Arabidopsis thaliana Beta-glucosidase 44 (BGLU44)

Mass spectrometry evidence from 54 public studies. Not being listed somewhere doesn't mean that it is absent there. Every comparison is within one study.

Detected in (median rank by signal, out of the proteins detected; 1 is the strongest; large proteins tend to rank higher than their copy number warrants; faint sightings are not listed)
seed: #270 of 4600 (2 studies, 260 to 280)
mature pollen: #540 of 3700 (1 study)
whole plant: #650 of 4600 (5 studies, 330 to 1200)
shoot: #750 of 4400 (5 studies, 100 to 1200)
leaf: #610 of 2600 (11 studies, middle half 420 to 960)
rosette: #860 of 3800 (3 studies, 530 to 860)
seedling: #880 of 3800 (17 studies, middle half 580 to 1400)
dry seed: #780 of 2800 (1 study)
seedling (Arabidopsis thaliana with Actinacidiphila bryophytorum): #800 of 2400 (1 study)
seedling (Arabidopsis thaliana with Actinacidiphila cocklensis): #860 of 2400 (1 study)
root: #1600 of 5700 (4 studies, 580 to 2000)
leaf epidermis: #2500 of 3700 (1 study)

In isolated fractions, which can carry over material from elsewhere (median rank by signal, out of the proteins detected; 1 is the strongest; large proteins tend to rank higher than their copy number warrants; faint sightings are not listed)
leaf, cell wall: #12 of 2300 (1 study)
rosette, apoplast: #27 of 820 (1 study)
leaf apoplast, apoplastic fluid: #94 of 1400 (2 studies, 15 to 170)
seed, monosomes: #240 of 6300 (1 study)
seed, polysomes: #240 of 5300 (1 study)
leaf apoplast, apoplastic fluid (Arabidopsis thaliana with Albugo laibachii): #190 of 2000 (1 study)
leaf, chloroplasts: #190 of 1400 (1 study)
leaf apoplast, apoplastic fluid (Arabidopsis thaliana with Albugo candida): #250 of 2000 (1 study)
leaf nuclei, nuclear extract: #320 of 1600 (1 study)

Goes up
bpg2 mutant with heterozygous uS10c deletion vs wild type — 3-day-old Arabidopsis thaliana seedlings — 1.6-fold (n=3)

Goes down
rve4/6/8 mutant vs wild type, both at ZT0 — rosettes of Arabidopsis thaliana plants — 1.9-fold (n=3)
rve4/6/8 mutant vs wild type, both at ZT12 — rosettes of Arabidopsis thaliana plants — 1.8-fold (n=4)
48 h vs 26 h after imbibition — seeds of Arabidopsis thaliana Col-0 — 2.3-fold (n=3)
imbibed (48 h) vs after-ripened seeds, monosomal fraction — seeds of Arabidopsis thaliana accession Cvi-0 — 1.9-fold (n=3)
Cvi-0 vs Col-0, imbibed seeds, polysomal fraction — seeds of Arabidopsis thaliana accession Cvi-0 vs seeds of Arabidopsis thaliana accession Col-0 — 2.2-fold (n=3)
gun1-101 clpc1 double mutant (20 days) vs wild type (11 days) — seedlings of Arabidopsis thaliana Col-0 — 2.2-fold (n=3)
var1-1 mutant vs wild type, under cold stress at 12 °C — whole Arabidopsis thaliana plants — 2.4-fold (n=3)
48 h phosphate resupply vs continued phosphate starvation — shoots of Arabidopsis thaliana seedlings — 1.7-fold (n=4)
nitrogen starvation vs control with nitrogen — Arabidopsis thaliana Col-0 plants — 3.6-fold (n=4)
nitrogen starvation vs control with nitrogen, in atg5 knockout — Arabidopsis thaliana plants — 4.1-fold (n=4)
nitrogen starvation vs control with nitrogen, in atg7 knockout — Arabidopsis thaliana plants — 3.5-fold (n=4)
nitrogen starvation vs control with nitrogen, in atg8 nine-gene mutant — Arabidopsis thaliana plants — 11-fold (n=4)

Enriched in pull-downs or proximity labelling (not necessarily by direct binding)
3HA-FBW2 pull-down in ago1-27 mutant vs Col-0 control — anti-HA immunoprecipitates from Arabidopsis thaliana seedlings — quantified only in FBW2 in ago1-27 (n=4)
ERC1-TurboID pull-down vs TurboID alone — streptavidin pull-downs of biotinylated proteins from Arabidopsis thaliana seedlings expressing TurboID — 2.4-fold (n=3)